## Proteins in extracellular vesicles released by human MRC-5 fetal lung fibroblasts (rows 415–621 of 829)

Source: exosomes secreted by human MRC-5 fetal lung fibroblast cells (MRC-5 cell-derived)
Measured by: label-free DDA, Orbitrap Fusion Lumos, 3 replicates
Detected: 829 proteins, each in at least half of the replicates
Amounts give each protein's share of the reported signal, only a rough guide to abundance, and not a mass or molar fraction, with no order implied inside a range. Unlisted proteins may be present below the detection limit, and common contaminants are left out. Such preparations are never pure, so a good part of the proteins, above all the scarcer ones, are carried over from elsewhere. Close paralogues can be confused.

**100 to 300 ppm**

| symbol | name | known location |
| --- | --- | --- |
| ACLY | ATP-citrate synthase | cytoplasm and cytosol |
| ACO1 | Cytoplasmic aconitate hydratase | cytoplasm and cytosol |
| ACO2 | Aconitate hydratase, mitochondrial | mitochondrion |
| ACTN2 | Alpha-actinin-2 | cytoplasm and myofibril |
| ACTR3 | Actin-related protein 3 | cytoplasm and cytoskeleton |
| ALDH3A2 | Aldehyde dehydrogenase family 3 member A2 | microsome membrane and endoplasmic reticulum |
| ARF6 | ADP-ribosylation factor 6 | cytoplasm and cytosol |
| ARL6IP5 | PRA1 family protein 3 | endoplasmic reticulum and cell membrane |
| ARPC2 | Actin-related protein 2/3 complex subunit 2 | cytoplasm and cytoskeleton |
| ATP1B1 | Sodium/potassium-transporting ATPase subunit beta-1 | cell membrane and apical cell membrane |
| BDH1 | D-beta-hydroxybutyrate dehydrogenase, mitochondrial | mitochondrion |
| C1S | Complement C1s subcomponent | secreted and cell surface |
| CACNA2D1 | Voltage-dependent calcium channel subunit alpha-2/delta-1 | membrane and cell membrane |
| CALU | Calumenin | endoplasmic reticulum and Golgi |
| CDC42 | Cell division control protein 42 homolog | cell membrane and cytoplasm |
| CDH2 | Cadherin-2 | cell membrane and sarcolemma |
| COX5B | Cytochrome c oxidase subunit 5B, mitochondrial | mitochondrion |
| CP | Ceruloplasmin | secreted |
| CPB2 | Carboxypeptidase B2 | secreted |
| CPN2 | Carboxypeptidase N subunit 2 | secreted |
| CRYAB | Alpha-crystallin B chain | cytoplasm and nucleus |
| CTSD | Cathepsin D | lysosome and melanosome |
| CYB5R3 | NADH-cytochrome b5 reductase 3 | endoplasmic reticulum and mitochondrion |
| EPHX1 | Epoxide hydrolase 1 | microsome membrane and endoplasmic reticulum |
| EVA1B | Protein eva-1 homolog B | membrane |
| F13A1 | Coagulation factor XIII A chain | cytoplasm and secreted |
| FSCN1 | Fascin | cytoplasm and cytosol |
| FSTL1 | Follistatin-related protein 1 | secreted |
| FUCA2 | Plasma alpha-L-fucosidase | secreted |
| GNB2 | Guanine nucleotide-binding protein G(I)/G(S)/G(T) subunit beta-2 | cytoplasm and perinuclear region |
| H2AZ2 | Histone H2A.V | nucleus and chromosome |
| HSD17B11 | Estradiol 17-beta-dehydrogenase 11 | endoplasmic reticulum and lipid droplet |
| IGFBP4 | Insulin-like growth factor-binding protein 4 | secreted |
| IGFBP7 | Insulin-like growth factor-binding protein 7 | secreted |
| MMP2 | 72 kDa type IV collagenase | secreted and extracellular space |
| MYH4 | Myosin-4 | cytoplasm and myofibril |
| MYL3 | Myosin light chain 3 |  |
| MYO1B | Unconventional myosin-Ib |  |
| NAGLU | Alpha-N-acetylglucosaminidase | lysosome |
| NCAM1 | Neural cell adhesion molecule 1 | cell membrane and secreted |
| NCKAP1 | Nck-associated protein 1 | cell membrane and cell projection |
| NDUFS3 | NADH dehydrogenase [ubiquinone] iron-sulfur protein 3, mitochondrial | mitochondrion |
| NUCB1 | Nucleobindin-1 | Golgi and cytoplasm |
| PDCD6 | Programmed cell death protein 6 | endoplasmic reticulum and cytoplasmic vesicle |
| PDIA6 | Protein disulfide-isomerase A6 | endoplasmic reticulum and cell membrane |
| PLOD1 | Procollagen-lysine,2-oxoglutarate 5-dioxygenase 1 | rough endoplasmic reticulum membrane |
| PRDX3 | Thioredoxin-dependent peroxide reductase, mitochondrial | mitochondrion and cytoplasm |
| PSMD13 | 26S proteasome non-ATPase regulatory subunit 13 |  |
| RAB14 | Ras-related protein Rab-14 | recycling endosome and early endosome membrane |
| RPL10 | Large ribosomal subunit protein uL16 | cytoplasm |
| RPL13 | Large ribosomal subunit protein eL13 | cytoplasm |
| RPL14 | Large ribosomal subunit protein eL14 | cytoplasm |
| RPL18A | Large ribosomal subunit protein eL20 | cytoplasm |
| RPL23A | Large ribosomal subunit protein uL23 | cytoplasm and nucleus |
| RPL4 | Large ribosomal subunit protein uL4 | cytoplasm |
| RPS19 | Small ribosomal subunit protein eS19 | cytoplasm and nucleus |
| RTN3 | Reticulon-3 | endoplasmic reticulum and Golgi |
| S100A13 | Protein S100-A13 | cytoplasm and secreted |
| SHBG | Sex hormone-binding globulin | secreted |
| SLC16A3 | Monocarboxylate transporter 4 | cell membrane and basolateral cell membrane |
| SNAP23 | Synaptosomal-associated protein 23 | cell membrane and synapse |
| SURF4 | Surfeit locus protein 4 | endoplasmic reticulum and Golgi |
| TAGLN2 | Transgelin-2 |  |
| TARS1 | Threonine--tRNA ligase 1, cytoplasmic | cytoplasm |
| TIMP2 | Metalloproteinase inhibitor 2 | secreted |
| TKFC | Triokinase/FMN cyclase |  |
| TMSB4X | Thymosin beta-4 | cytoplasm and cytoskeleton |
| TNNT2 | Troponin T, cardiac muscle |  |
| TPM1 | Tropomyosin alpha-1 chain | cytoplasm and cytoskeleton |
| TPT1 | Translationally-controlled tumor protein | cytoplasm |
| TUBA4A | Tubulin alpha-4A chain | cytoplasm and cytoskeleton |
| TUFM | Elongation factor Tu, mitochondrial | mitochondrion |
| UCHL1 | Ubiquitin carboxyl-terminal hydrolase isozyme L1 | cytoplasm and endoplasmic reticulum |
| UQCRC2 | Cytochrome b-c1 complex subunit 2, mitochondrial | mitochondrion |
| WNT5A | Protein Wnt-5a | secreted and extracellular space |
| YWHAH | 14-3-3 protein eta |  |

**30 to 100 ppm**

| gene | protein | known location |
| --- | --- | --- |
| ABCC1 | Multidrug resistance-associated protein 1 | cell membrane and basolateral cell membrane |
| ABCD3 | ATP-binding cassette sub-family D member 3 | peroxisome |
| ACADS | Short-chain specific acyl-CoA dehydrogenase, mitochondrial | mitochondrion |
| ACAT2 | Acetyl-CoA acetyltransferase, cytosolic | cytoplasm and cytosol |
| ACSL4 | Long-chain-fatty-acid--CoA ligase 4 | mitochondrion and peroxisome |
| ACTN4 | Alpha-actinin-4 | nucleus and cytoplasm |
| ACTR1A | Alpha-centractin | cytoplasm and cytoskeleton |
| ACTR2 | Actin-related protein 2 | cytoplasm and cytoskeleton |
| AIFM1 | Apoptosis-inducing factor 1, mitochondrial | mitochondrion and cytoplasm |
| ALDH4A1 | Delta-1-pyrroline-5-carboxylate dehydrogenase, mitochondrial | mitochondrion |
| ALDH8A1 | 2-aminomuconic semialdehyde dehydrogenase | cytoplasm |
| ATP6V1B2 | V-type proton ATPase subunit B, brain isoform | apical cell membrane and melanosome |
| AZGP1 | Zinc-alpha-2-glycoprotein | secreted |
| BGN | Biglycan | secreted and extracellular space |
| BHMT2 | S-methylmethionine--homocysteine S-methyltransferase BHMT2 |  |
| BST1 | ADP-ribosyl cyclase/cyclic ADP-ribose hydrolase 2 | cell membrane |
| C1QTNF3 | Complement C1q tumor necrosis factor-related protein 3 | secreted |
| CAB39 | Calcium-binding protein 39 | cytoplasm |
| CAND1 | Cullin-associated NEDD8-dissociated protein 1 | cytoplasm and nucleus |
| CAPN1 | Calpain-1 catalytic subunit | cytoplasm and cell membrane |
| CBR1 | Carbonyl reductase [NADPH] 1 | cytoplasm |
| CCN2 | CCN family member 2 | secreted and extracellular space |
| CCT3 | T-complex protein 1 subunit gamma | cytoplasm |
| CCT5 | T-complex protein 1 subunit epsilon | cytoplasm and cytoskeleton |
| CCT6A | T-complex protein 1 subunit zeta | cytoplasm |
| CDH13 | Cadherin-13 | cell membrane and cytoplasm |
| CFL2 | Cofilin-2 | nucleus and cytoplasm |
| CMPK1 | UMP-CMP kinase | nucleus and cytoplasm |
| COL11A1 | Collagen alpha-1(XI) chain | secreted and extracellular space |
| COL4A1 | Collagen alpha-1(IV) chain | secreted and extracellular space |
| COPA | Coatomer subunit alpha | cytoplasm and Golgi |
| CPNE1 | Copine-1 | nucleus and cytoplasm |
| CPNE3 | Copine-3 | nucleus and cytoplasm |
| CYC1 | Cytochrome c1, heme protein, mitochondrial | mitochondrion |
| DDAH2 | Putative hydrolase DDAH2 | cytoplasm and mitochondrion |
| DES | Desmin | cytoplasm and myofibril |
| DHRS4 | Dehydrogenase/reductase SDR family member 4 | peroxisome and nucleus |
| DMGDH | Dimethylglycine dehydrogenase, mitochondrial | mitochondrion |
| DOCK10 | Dedicator of cytokinesis protein 10 | nucleus and cytoplasm |
| DPYS | Dihydropyrimidinase |  |
| DYNC1H1 | Cytoplasmic dynein 1 heavy chain 1 | cytoplasm and cytoskeleton |
| ECHS1 | Enoyl-CoA hydratase, mitochondrial | mitochondrion |
| EEF1G | Elongation factor 1-gamma |  |
| EFEMP1 | EGF-containing fibulin-like extracellular matrix protein 1 | secreted and extracellular space |
| EIF3A | Eukaryotic translation initiation factor 3 subunit A | cytoplasm |
| ETFDH | Electron transfer flavoprotein-ubiquinone oxidoreductase, mitochondrial | mitochondrion |
| FERMT3 | Fermitin family homolog 3 | cell projection and podosome |
| FH | Fumarate hydratase, mitochondrial | mitochondrion and cytoplasm |
| FLOT2 | Flotillin-2 | cell membrane and membrane |
| FST | Follistatin | secreted and nucleus |
| GNA11 | Guanine nucleotide-binding protein subunit alpha-11 | cell membrane and cytoplasm |
| GNA13 | Guanine nucleotide-binding protein subunit alpha-13 | cell membrane and melanosome |
| GNAI3 | Guanine nucleotide-binding protein G(i) subunit alpha-3 | cytoplasm and cell membrane |
| GNAQ | Guanine nucleotide-binding protein G(q) subunit alpha | cell membrane and Golgi |
| GPD1 | Glycerol-3-phosphate dehydrogenase [NAD(+)], cytoplasmic | cytoplasm |
| H2AC25 | Histone H2A type 3 | nucleus and chromosome |
| H2AX | Histone H2AX | nucleus and chromosome |
| HNRNPK | Heterogeneous nuclear ribonucleoprotein K | cytoplasm and nucleus |
| HPR | Haptoglobin-related protein | secreted |
| HSPE1 | 10 kDa heat shock protein, mitochondrial | mitochondrion |
| IGSF8 | Immunoglobulin superfamily member 8 | cell membrane |
| ITGA4 | Integrin alpha-4 | membrane |
| ITGA6 | Integrin alpha-6 | cell membrane |
| JUP | Junction plakoglobin | cell junction and adherens junction |
| LCAT | Phosphatidylcholine-sterol acyltransferase | secreted |
| MPZL1 | Myelin protein zero-like protein 1 | membrane |
| MRGPRF | Mas-related G-protein coupled receptor member F | cell membrane |
| MYH3 | Myosin-3 | cytoplasm and myofibril |
| NCL | Nucleolin | nucleus and nucleolus |
| NRAS | GTPase NRas | cell membrane and Golgi |
| PA2G4 | Proliferation-associated protein 2G4 | cytoplasm and nucleus |
| PABPC3 | Polyadenylate-binding protein 3 | cytoplasm |
| PARK7 | Parkinson disease protein 7 | cell membrane and cytoplasm |
| PEBP1 | Phosphatidylethanolamine-binding protein 1 | cytoplasm |
| PFKP | ATP-dependent 6-phosphofructokinase, platelet type | cytoplasm |
| PGD | 6-phosphogluconate dehydrogenase, decarboxylating | cytoplasm |
| PLPP3 | Phospholipid phosphatase 3 | cell membrane and basolateral cell membrane |
| PLTP | Phospholipid transfer protein | secreted and nucleus |
| PLXNB2 | Plexin-B2 | cell membrane |
| PRDX2 | Peroxiredoxin-2 | cytoplasm |
| PSMA4 | Proteasome subunit alpha type-4 | cytoplasm and nucleus |
| PSMA5 | Proteasome subunit alpha type-5 | cytoplasm and nucleus |
| PSMB2 | Proteasome subunit beta type-2 | cytoplasm and nucleus |
| PSMC1 | 26S proteasome regulatory subunit 4 | cytoplasm and nucleus |
| PYGB | Glycogen phosphorylase, brain form |  |
| RAB13 | Ras-related protein Rab-13 | cell membrane and cytoplasmic vesicle membrane |
| RAB1B | Ras-related protein Rab-1B | cytoplasm and membrane |
| RAB2A | Ras-related protein Rab-2A | endoplasmic reticulum and melanosome |
| RAB35 | Ras-related protein Rab-35 | cell membrane and membrane |
| RAB3B | Ras-related protein Rab-3B | cell membrane and Golgi |
| RAB8A | Ras-related protein Rab-8A | cell membrane and Golgi |
| RALA | Ras-related protein Ral-A | cell membrane and cleavage furrow |
| RAP1A | Ras-related protein Rap-1A | cell membrane and cytoplasm |
| RPL11 | Large ribosomal subunit protein uL5 | nucleus and nucleolus |
| RPL13A | Large ribosomal subunit protein uL13 | cytoplasm |
| RPL23 | Large ribosomal subunit protein uL14 | cytoplasm |
| RPL28 | Large ribosomal subunit protein eL28 | cytoplasm |
| RPLP2 | Large ribosomal subunit protein P2 |  |
| RPS10 | Small ribosomal subunit protein eS10 | cytoplasm and nucleus |
| RPS11 | Small ribosomal subunit protein uS17 | cytoplasm and nucleus |
| RPS13 | Small ribosomal subunit protein uS15 | cytoplasm and nucleus |
| RPS17 | Small ribosomal subunit protein eS17 | cytoplasm and nucleus |
| RRAS | Ras-related protein R-Ras | cell membrane |
| RSU1 | Ras suppressor protein 1 |  |
| S100A16 | Protein S100-A16 | nucleus and nucleolus |
| SARDH | Sarcosine dehydrogenase, mitochondrial | mitochondrion |
| SELENBP1 | Methanethiol oxidase | nucleus and cytoplasm |
| SH3BGRL3 | SH3 domain-binding glutamic acid-rich-like protein 3 | cytoplasm and cytosol |
| SLC16A1 | Monocarboxylate transporter 1 | cell membrane and basolateral cell membrane |
| SLC44A2 | Choline transporter-like protein 2 | cell membrane and mitochondrion |
| SLC7A1 | High affinity cationic amino acid transporter 1 | cell membrane |
| SLC7A5 | Large neutral amino acids transporter small subunit 1 | apical cell membrane and cell membrane |
| SND1 | Staphylococcal nuclease domain-containing protein 1 | cytoplasm and nucleus |
| SNRNP200 | U5 small nuclear ribonucleoprotein 200 kDa helicase | nucleus |
| SOD2 | Superoxide dismutase [Mn], mitochondrial | mitochondrion |
| SPP2 | Secreted phosphoprotein 24 | secreted |
| SSR4 | Translocon-associated protein subunit delta | endoplasmic reticulum |
| STT3A | Dolichyl-diphosphooligosaccharide--protein glycosyltransferase subunit STT3A | endoplasmic reticulum |
| SUCLA2 | Succinate--CoA ligase [ADP-forming] subunit beta, mitochondrial | mitochondrion |
| TFPI | Tissue factor pathway inhibitor | secreted and microsome membrane |
| TFRC | Transferrin receptor protein 1 | cell membrane and melanosome |
| TMED7 | Transmembrane emp24 domain-containing protein 7 | endoplasmic reticulum and Golgi |
| TMT1A | Thiol S-methyltransferase TMT1A | lipid droplet and endoplasmic reticulum |
| TOLLIP | Toll-interacting protein | cytoplasm and endosome |
| TPM4 | Tropomyosin alpha-4 chain | cytoplasm and cytoskeleton |
| TSG101 | Tumor susceptibility gene 101 protein | cytoplasm and early endosome membrane |
| TUBB3 | Tubulin beta-3 chain | cytoplasm and cytoskeleton |
| UBA1 | Ubiquitin-like modifier-activating enzyme 1 | cytoplasm and mitochondrion |
| UQCRC1 | Cytochrome b-c1 complex subunit 1, mitochondrial | mitochondrion |
| VDAC2 | Non-selective voltage-gated ion channel VDAC2 | mitochondrion and membrane |
| VDAC3 | Non-selective voltage-gated ion channel VDAC3 | mitochondrion and membrane |